## LSB6 (Phosphatidylinositol 4-kinase LSB6), Saccharomyces cerevisiae

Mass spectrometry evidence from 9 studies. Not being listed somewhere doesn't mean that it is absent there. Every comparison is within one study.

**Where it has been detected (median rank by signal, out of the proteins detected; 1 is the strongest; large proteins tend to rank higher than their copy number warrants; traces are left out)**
cultured cells  rank 2500 of 4300 (2 studies, 2400 to 2500)

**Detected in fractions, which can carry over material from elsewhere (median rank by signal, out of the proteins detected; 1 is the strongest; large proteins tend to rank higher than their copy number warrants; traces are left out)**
cultured cells, vacuoles  rank 220 of 1200 (2 studies, 210 to 240)
cultured cells, vacuolar membrane  rank 630 of 2600 (1 study)

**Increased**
oleate vs glucose as carbon source, in whole cells of Saccharomyces cerevisiae strain BY4741: 2.2x (n=4)

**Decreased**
desiccated and rehydrated soluble fraction vs total lysate, in clarified lysate of Saccharomyces cerevisiae BY4742 cells from log-phase culture: quantified only in total lysate (n=3)

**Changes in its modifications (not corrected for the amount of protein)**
S2 phosphorylation (P42951): nitrogen starvation vs exponential growth, wild type, in Saccharomyces cerevisiae wild-type cells grown in synthetic dextrose complete medium: 1.5x lower (n=6)
S203 phosphorylation (P42951): nitrogen starvation vs exponential growth, wild type, in Saccharomyces cerevisiae wild-type cells grown in synthetic dextrose complete medium: 1.6x higher (n=6)
S319 phosphorylation (P42951): rapamycin for 1 h vs untreated, in npr1 deletion cells, in Saccharomyces cerevisiae cells grown in synthetic dextrose complete medium: 3x lower (n=3)
S319 phosphorylation (P42951): nitrogen starvation vs exponential growth, wild type, in Saccharomyces cerevisiae wild-type cells grown in synthetic dextrose complete medium: 1.7x lower (n=6)
S320 phosphorylation (P42951): rapamycin for 1 h vs untreated, in npr1 deletion cells, in Saccharomyces cerevisiae cells grown in synthetic dextrose complete medium: 2.1x lower (n=3)
S347 phosphorylation (P42951): nitrogen starvation vs exponential growth, wild type, in Saccharomyces cerevisiae wild-type cells grown in synthetic dextrose complete medium: 1.6x higher (n=6)